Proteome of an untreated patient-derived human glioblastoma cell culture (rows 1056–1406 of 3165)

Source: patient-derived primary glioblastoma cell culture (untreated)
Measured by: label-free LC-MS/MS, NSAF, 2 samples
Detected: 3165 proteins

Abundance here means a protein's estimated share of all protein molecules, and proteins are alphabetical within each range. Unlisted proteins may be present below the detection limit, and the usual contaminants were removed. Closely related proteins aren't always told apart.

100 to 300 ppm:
ABCF2 (ATP-binding cassette sub-family F member 2)
ABHD12 (Lysophosphatidylserine lipase ABHD12)
ACBD3 (Golgi resident protein GCP60)
ACLY (ATP-citrate synthase)
ACOT9 (Acyl-coenzyme A thioesterase 9, mitochondrial)
ACOX1 (Peroxisomal acyl-coenzyme A oxidase 1)
ACP1 (Low molecular weight phosphotyrosine protein phosphatase)
ACSS3 (Acyl-CoA synthetase short-chain family member 3, mitochondrial)
ACTR1A (Alpha-centractin)
ADAM9 (Disintegrin and metalloproteinase domain-containing protein 9)
ADAR (Double-stranded RNA-specific adenosine deaminase)
ADH5 (Alcohol dehydrogenase class-3)
ADIRF (Adipogenesis regulatory factor)
AFG3L2 (Mitochondrial inner membrane m-AAA protease component AFG3L2)
AGPAT5 (1-acyl-sn-glycerol-3-phosphate acyltransferase epsilon)
AGPS (Alkyldihydroxyacetonephosphate synthase, peroxisomal)
AHCY (Adenosylhomocysteinase)
AIMP2 (Aminoacyl tRNA synthase complex-interacting multifunctional protein 2)
AKR7A2 (Aflatoxin B1 aldehyde reductase member 2)
ALDH9A1 (4-trimethylaminobutyraldehyde dehydrogenase)
APEX1 (DNA repair nuclease/redox regulator APEX1)
API5 (Apoptosis inhibitor 5)
APP (Amyloid-beta precursor protein)
ARCN1 (Coatomer subunit delta)
ARF6 (ADP-ribosylation factor 6)
ARHGAP1 (Rho GTPase-activating protein 1)
ARL8B (ADP-ribosylation factor-like protein 8B)
ARMC10 (Armadillo repeat-containing protein 10)
ARPC1A (Actin-related protein 2/3 complex subunit 1A)
ARPC5L (Actin-related protein 2/3 complex subunit 5-like protein)
ARPP19 (cAMP-regulated phosphoprotein 19)
ASPH (Aspartyl/asparaginyl beta-hydroxylase)
ATAD1 (Outer mitochondrial transmembrane helix translocase)
ATIC (Bifunctional purine biosynthesis protein ATIC)
ATP6V0A1 (V-type proton ATPase 116 kDa subunit a 1)
ATP6V0D1 (V-type proton ATPase subunit d 1)
B4GALT1 (Beta-1,4-galactosyltransferase 1)
BAD (Bcl2-associated agonist of cell death)
BCAS2 (Pre-mRNA-splicing factor SPF27)
BCL2L13 (Bcl-2-like protein 13)
BPNT2 (Golgi-resident adenosine 3',5'-bisphosphate 3'-phosphatase)
BSCL2 (Seipin)
C8orf82 (UPF0598 protein C8orf82)
CACNA2D1 (Voltage-dependent calcium channel subunit alpha-2/delta-1)
CADM1 (Cell adhesion molecule 1)
CAMK2D (Calcium/calmodulin-dependent protein kinase type II subunit delta)
CAND1 (Cullin-associated NEDD8-dissociated protein 1)
CAPN2 (Calpain-2 catalytic subunit)
CAPN5 (Calpain-5)
CAST (Calpastatin)
CD99 (CD99 antigen)
CDC37 (Hsp90 co-chaperone Cdc37)
CDIPT (CDP-diacylglycerol--inositol 3-phosphatidyltransferase)
CDKN2AIPNL (CDKN2AIP N-terminal-like protein)
CDS2 (Phosphatidate cytidylyltransferase 2)
CHD4 (Chromodomain-helicase-DNA-binding protein 4)
CLCC1 (Chloride channel CLIC-like protein 1)
CLPX (ATP-dependent clpX-like chaperone, mitochondrial)
CMC1 (COX assembly mitochondrial protein homolog)
COPB1 (Coatomer subunit beta)
COPB2 (Coatomer subunit beta')
COPG1 (Coatomer subunit gamma-1)
COPS4 (COP9 signalosome complex subunit 4)
COPS5 (COP9 signalosome complex subunit 5)
COPS8 (COP9 signalosome complex subunit 8)
CORO1B (Coronin-1B)
CORO2B (Coronin-2B)
CPSF6 (Cleavage and polyadenylation specificity factor subunit 6)
CRTAP (Cartilage-associated protein)
CSE1L (Exportin-2)
CSNK2A2 (Casein kinase II subunit alpha')
CTSA (Lysosomal protective protein)
CTSL (Procathepsin L)
CYRIB (CYFIP-related Rac1 interactor B)
DARS2 (Aspartate--tRNA ligase, mitochondrial)
DAZAP1 (DAZ-associated protein 1)
DCBLD2 (Discoidin, CUB and LCCL domain-containing protein 2)
DDB2 (DNA damage-binding protein 2)
DDX23 (Probable ATP-dependent RNA helicase DDX23)
DHX30 (ATP-dependent RNA helicase DHX30)
DKK3 (Dickkopf-related protein 3)
DLG1 (Disks large homolog 1)
DNAJB11 (DnaJ homolog subfamily B member 11)
DYNC1I2 (Cytoplasmic dynein 1 intermediate chain 2)
DYNLT1 (Dynein light chain Tctex-type 1)
ECI1 (Enoyl-CoA delta isomerase 1, mitochondrial)
EFHD1 (EF-hand domain-containing protein D1)
EHD2 (EH domain-containing protein 2)
EIF1B (Eukaryotic translation initiation factor 1b)
EIF2S3 (Eukaryotic translation initiation factor 2 subunit 3)
EIF3B (Eukaryotic translation initiation factor 3 subunit B)
EIF3H (Eukaryotic translation initiation factor 3 subunit H)
EIF3J (Eukaryotic translation initiation factor 3 subunit J)
EIF4E (Eukaryotic translation initiation factor 4E)
EIF4G1 (Eukaryotic translation initiation factor 4 gamma 1)
EIF4G2 (Eukaryotic translation initiation factor 4 gamma 2)
EIF5 (Eukaryotic translation initiation factor 5)
ELOB (Elongin-B)
EMC7 (Endoplasmic reticulum membrane protein complex subunit 7)
EMC8 (ER membrane protein complex subunit 8)
ENO2 (Gamma-enolase)
ERLIN1 (Erlin-1)
ESD (S-formylglutathione hydrolase)
FAM120A (Constitutive coactivator of PPAR-gamma-like protein 1)
FASN (Fatty acid synthase)
FECH (Ferrochelatase, mitochondrial)
G3BP2 (Ras GTPase-activating protein-binding protein 2)
GDI2 (Rab GDP dissociation inhibitor beta)
GFM1 (Elongation factor G, mitochondrial)
GLB1 (Beta-galactosidase)
GLG1 (Golgi apparatus protein 1)
GLO1 (Lactoylglutathione lyase)
GLRX5 (Glutaredoxin-related protein 5, mitochondrial)
GM2A (Ganglioside GM2 activator)
GNAI3 (Guanine nucleotide-binding protein G(i) subunit alpha-3)
GNB2 (Guanine nucleotide-binding protein G(I)/G(S)/G(T) subunit beta-2)
GNG10 (Guanine nucleotide-binding protein G(I)/G(S)/G(O) subunit gamma-10)
GOLGA2 (Golgin subfamily A member 2)
GORASP2 (Golgi reassembly-stacking protein 2)
GRHPR (Glyoxylate reductase/hydroxypyruvate reductase)
GSN (Gelsolin)
H1-10 (Histone H1.10)
HDGFL3 (Hepatoma-derived growth factor-related protein 3)
HIBCH (3-hydroxyisobutyryl-CoA hydrolase, mitochondrial)
HLA-C (HLA class I histocompatibility antigen, C alpha chain)
HLA-DRB1 (HLA class II histocompatibility antigen, DRB1 beta chain)
HLA-H (Putative HLA class I histocompatibility antigen, alpha chain H)
HMGCL (Hydroxymethylglutaryl-CoA lyase, mitochondrial)
HNRNPLL (Heterogeneous nuclear ribonucleoprotein L-like)
HPRT1 (Hypoxanthine-guanine phosphoribosyltransferase)
IDH1 (Isocitrate dehydrogenase [NADP] cytoplasmic)
IDH3G (Isocitrate dehydrogenase [NAD] subunit gamma, mitochondrial)
IFI16 (Gamma-interferon-inducible protein 16)
IGFBP2 (Insulin-like growth factor-binding protein 2)
IGFBP7 (Insulin-like growth factor-binding protein 7)
IKBIP (Inhibitor of nuclear factor kappa-B kinase-interacting protein)
ITGA3 (Integrin alpha-3)
ITGAV (Integrin alpha-V)
JAGN1 (Protein jagunal homolog 1)
KPNA2 (Importin subunit alpha-1)
LEMD2 (LEM domain-containing protein 2)
LGALS3BP (Galectin-3-binding protein)
LIN7C (Protein lin-7 homolog C)
LRATD2 (Protein LRATD2)
LRRC47 (Leucine-rich repeat-containing protein 47)
LSM2 (U6 snRNA-associated Sm-like protein LSm2)
LSM3 (U6 snRNA-associated Sm-like protein LSm3)
LSM4 (U6 snRNA-associated Sm-like protein LSm4)
LSS (Lanosterol synthase)
LUC7L3 (Luc7-like protein 3)
LZTS1 (Leucine zipper putative tumor suppressor 1)
MACROD1 (ADP-ribose glycohydrolase MACROD1)
MAN2B1 (Lysosomal alpha-mannosidase)
MAP1A (Microtubule-associated protein 1A)
MARS1 (Methionine--tRNA ligase, cytoplasmic)
MAT2A (S-adenosylmethionine synthase isoform type-2)
MCCC1 (Methylcrotonoyl-CoA carboxylase subunit alpha, mitochondrial)
MCM3 (DNA replication licensing factor MCM3)
ME1 (NADP-dependent malic enzyme)
MECP2 (Methyl-CpG-binding protein 2)
METAP2 (Methionine aminopeptidase 2)
MIX23 (Protein MIX23)
MMGT1 (ER membrane protein complex subunit 5)
MOXD1 (DBH-like monooxygenase protein 1)
MPV17 (Mitochondrial inner membrane protein Mpv17)
MRC2 (C-type mannose receptor 2)
MRPL15 (Large ribosomal subunit protein uL15m)
MRPL17 (Large ribosomal subunit protein bL17m)
MRPL28 (Large ribosomal subunit protein bL28m)
MRPL40 (Large ribosomal subunit protein mL40)
MRPL44 (Large ribosomal subunit protein mL44)
MRPL49 (Large ribosomal subunit protein mL49)
MRPL50 (Large ribosomal subunit protein mL50)
MRPL54 (Large ribosomal subunit protein mL54)
MRPL55 (Large ribosomal subunit protein mL55)
MRPS28 (Small ribosomal subunit protein bS1m)
MRPS30 (Large ribosomal subunit protein mL65)
MRPS31 (Small ribosomal subunit protein mS31)
MRPS5 (Small ribosomal subunit protein uS5m)
MRPS9 (Small ribosomal subunit protein uS9m)
MRRF (Ribosome-recycling factor, mitochondrial)
MRTO4 (mRNA turnover protein 4 homolog)
MSI2 (RNA-binding protein Musashi homolog 2)
MT-ATP8 (ATP synthase F(0) complex subunit 8)
MTX2 (Metaxin-2)
MYBBP1A (Myb-binding protein 1A)
MYCBP (c-Myc-binding protein)
MYEF2 (Myelin expression factor 2)
MYL6B (Myosin light chain 6B)
MYO1B (Unconventional myosin-Ib)
MYO1C (Unconventional myosin-Ic)
NAP1L4 (Nucleosome assembly protein 1-like 4)
NASP (Nuclear autoantigenic sperm protein)
NAT10 (RNA cytidine acetyltransferase)
NAT14 (Probable N-acetyltransferase 14)
NCALD (Neurocalcin-delta)
NCAM1 (Neural cell adhesion molecule 1)
NDUFA11 (NADH dehydrogenase [ubiquinone] 1 alpha subcomplex subunit 11)
NDUFA6 (NADH dehydrogenase [ubiquinone] 1 alpha subcomplex subunit 6)
NDUFAF3 (NADH dehydrogenase [ubiquinone] 1 alpha subcomplex assembly factor 3)
NDUFB11 (NADH dehydrogenase [ubiquinone] 1 beta subcomplex subunit 11, mitochondrial)
NDUFB5 (NADH dehydrogenase [ubiquinone] 1 beta subcomplex subunit 5, mitochondrial)
NDUFB8 (NADH dehydrogenase [ubiquinone] 1 beta subcomplex subunit 8, mitochondrial)
NDUFS4 (NADH dehydrogenase [ubiquinone] iron-sulfur protein 4, mitochondrial)
NEU1 (Sialidase-1)
NEXN (Nexilin)
NFU1 (NFU1 iron-sulfur cluster scaffold homolog, mitochondrial)
NPEPPSL1 (Puromycin-sensitive aminopeptidase-like protein)
NRCAM (Neuronal cell adhesion molecule)
OAT (Ornithine aminotransferase, mitochondrial)
P3H1 (Prolyl 3-hydroxylase 1)
PAFAH1B1 (Platelet-activating factor acetylhydrolase IB subunit beta)
PAFAH1B2 (Platelet-activating factor acetylhydrolase IB subunit alpha2)
PAICS (Bifunctional phosphoribosylaminoimidazole carboxylase/phosphoribosylaminoimidazole succinocarboxamide synthetase)
PDCD6IP (Programmed cell death 6-interacting protein)
PDE1C (Dual specificity calcium/calmodulin-dependent 3',5'-cyclic nucleotide phosphodiesterase 1C)
PEX14 (Peroxisomal membrane protein PEX14)
PFDN2 (Prefoldin subunit 2)
PFDN5 (Prefoldin subunit 5)
PGM1 (Phosphoglucomutase-1)
PHPT1 (14 kDa phosphohistidine phosphatase)
PIGS (GPI-anchor transamidase component PIGS)
PITRM1 (Presequence protease, mitochondrial)
PLRG1 (Pleiotropic regulator 1)
PNN (Pinin)
PNPT1 (Polyribonucleotide nucleotidyltransferase 1, mitochondrial)
POFUT2 (GDP-fucose protein O-fucosyltransferase 2)
POGLUT3 (Protein O-glucosyltransferase 3)
POLR2E (DNA-directed RNA polymerases I, II, and III subunit RPABC1)
PPIL1 (Peptidyl-prolyl cis-trans isomerase-like 1)
PPP1CA (Serine/threonine-protein phosphatase PP1-alpha catalytic subunit)
PPP1R12A (Protein phosphatase 1 regulatory subunit 12A)
PPP2CA (Serine/threonine-protein phosphatase 2A catalytic subunit alpha isoform)
PRAF2 (PRA1 family protein 2)
PRKACA (cAMP-dependent protein kinase catalytic subunit alpha)
PRKAR1A (cAMP-dependent protein kinase type I-alpha regulatory subunit)
PRKRA (Interferon-inducible double-stranded RNA-dependent protein kinase activator A)
PRPF4 (U4/U6 small nuclear ribonucleoprotein Prp4)
PSMA3 (Proteasome subunit alpha type-3)
PSMA4 (Proteasome subunit alpha type-4)
PSMA8 (Proteasome subunit alpha-type 8)
PSMB1 (Proteasome subunit beta type-1)
PSMB2 (Proteasome subunit beta type-2)
PSMD14 (26S proteasome non-ATPase regulatory subunit 14)
PSMD8 (26S proteasome non-ATPase regulatory subunit 8)
PSME2 (Proteasome activator complex subunit 2)
PSPC1 (Paraspeckle component 1)
PTGES2 (Prostaglandin E synthase 2)
PURA (Transcriptional activator protein Pur-alpha)
PURB (Transcriptional regulator protein Pur-beta)
RAB18 (Ras-related protein Rab-18)
RAB23 (Ras-related protein Rab-23)
RAB35 (Ras-related protein Rab-35)
RAD23A (UV excision repair protein RAD23 homolog A)
RALB (Ras-related protein Ral-B)
RANBP1 (Ran-specific GTPase-activating protein)
RAP1B (Ras-related protein Rap-1b)
RAP2B (Ras-related protein Rap-2b)
RAP2C (Ras-related protein Rap-2c)
RBM39 (RNA-binding protein 39)
RBM4 (RNA-binding protein 4)
RDH14 (Retinol dehydrogenase 14)
RECQL (ATP-dependent DNA helicase Q1)
RER1 (Protein RER1)
RHOT2 (Mitochondrial Rho GTPase 2)
RMDN1 (Regulator of microtubule dynamics protein 1)
RMDN2 (Regulator of microtubule dynamics protein 2)
RPA3 (Replication protein A 14 kDa subunit)
RPL26 (Large ribosomal subunit protein uL24)
RPL31 (Large ribosomal subunit protein eL31)
RPL36A (Large ribosomal subunit protein eL42)
RRAGC (Ras-related GTP-binding protein C)
RRAS2 (Ras-related protein R-Ras2)
RRP9 (U3 small nucleolar RNA-interacting protein 2)
S100A6 (Protein S100-A6)
SAE1 (SUMO-activating enzyme subunit 1)
SAFB2 (Scaffold attachment factor B2)
SART1 (U4/U6.U5 tri-snRNP-associated protein 1)
SART3 (Spliceosome associated factor 3, U4/U6 recycling protein)
SBDS (Ribosome maturation protein SBDS)
SCG2 (Secretogranin-2)
SCRN1 (Secernin-1)
SDC2 (Syndecan-2)
SDHB (Succinate dehydrogenase [ubiquinone] iron-sulfur subunit, mitochondrial)
SEC61A1 (Protein transport protein Sec61 subunit alpha isoform 1)
SEC61B (Protein transport protein Sec61 subunit beta)
SELENOT (Thioredoxin reductase-like selenoprotein T)
SEPTIN11 (Septin-11)
SEPTIN9 (Septin-9)
SERPINE1 (Plasminogen activator inhibitor 1)
SF1 (Splicing factor 1)
SGTA (Small glutamine-rich tetratricopeptide repeat-containing protein alpha)
SH3BP4 (SH3 domain-binding protein 4)
SKIC8 (Superkiller complex protein 8)
SLC16A1 (Monocarboxylate transporter 1)
SLC25A1 (Tricarboxylate transport protein, mitochondrial)
SLC25A10 (Mitochondrial dicarboxylate carrier)
SLC25A24 (Mitochondrial adenyl nucleotide antiporter SLC25A24)
SMARCC2 (SWI/SNF complex subunit SMARCC2)
SMARCE1 (SWI/SNF-related matrix-associated actin-dependent regulator of chromatin subfamily E member 1)
SMU1 (WD40 repeat-containing protein SMU1)
SNAP23 (Synaptosomal-associated protein 23)
SNRPGP15 (Putative small nuclear ribonucleoprotein G-like protein 15)
SPOCK2 (Testican-2)
SPTLC1 (Serine palmitoyltransferase 1)
SQOR (Sulfide:quinone oxidoreductase, mitochondrial)
SRP9 (Signal recognition particle 9 kDa protein)
SRRT (Serrate RNA effector molecule homolog)
SRSF10 (Serine/arginine-rich splicing factor 10)
SRSF7 (Serine/arginine-rich splicing factor 7)
SRSF9 (Serine/arginine-rich splicing factor 9)
STAU1 (Double-stranded RNA-binding protein Staufen homolog 1)
STRBP (Spermatid perinuclear RNA-binding protein)
STX12 (Syntaxin-12)
STX7 (Syntaxin-7)
SUN2 (SUN domain-containing protein 2)
SYPL1 (Synaptophysin-like protein 1)
TAPBP (Tapasin)
TFG (Protein TFG)
THRAP3 (Thyroid hormone receptor-associated protein 3)
TIMM44 (Mitochondrial import inner membrane translocase subunit TIM44)
TM9SF2 (Transmembrane 9 superfamily member 2)
TMCO1 (Calcium load-activated calcium channel)
TMEM205 (Transmembrane protein 205)
TMEM33 (Transmembrane protein 33)
TMT1A (Thiol S-methyltransferase TMT1A)
TMX2 (Thioredoxin-related transmembrane protein 2)
TNPO1 (Transportin-1)
TOMM20 (Mitochondrial import receptor subunit TOM20 homolog)
TOMM34 (Mitochondrial import receptor subunit TOM34)
TOP1 (DNA topoisomerase 1)
TP53BP1 (TP53-binding protein 1)
TPD52L1 (Tumor protein D53)
TRA2B (Transformer-2 protein homolog beta)
TSFM (Elongation factor Ts, mitochondrial)
TTC1 (Tetratricopeptide repeat protein 1)
TUBB4B (Tubulin beta-4B chain)
TXNRD2 (Thioredoxin reductase 2, mitochondrial)
UBE2I (SUMO-conjugating enzyme UBC9)
UBE2V1 (Ubiquitin-conjugating enzyme E2 variant 1)
UFD1 (Ubiquitin recognition factor in ER-associated degradation protein 1)
USP5 (Ubiquitin carboxyl-terminal hydrolase 5)
USP7 (Ubiquitin carboxyl-terminal hydrolase 7)
VAMP7 (Vesicle-associated membrane protein 7)
VARS1 (Valine--tRNA ligase)
VASP (Vasodilator-stimulated phosphoprotein)
VBP1 (Prefoldin subunit 3)
XRN2 (5'-3' exoribonuclease 2)
YIF1B (Protein YIF1B)
ZFR (Zinc finger RNA-binding protein)
ZMPSTE24 (CAAX prenyl protease 1 homolog)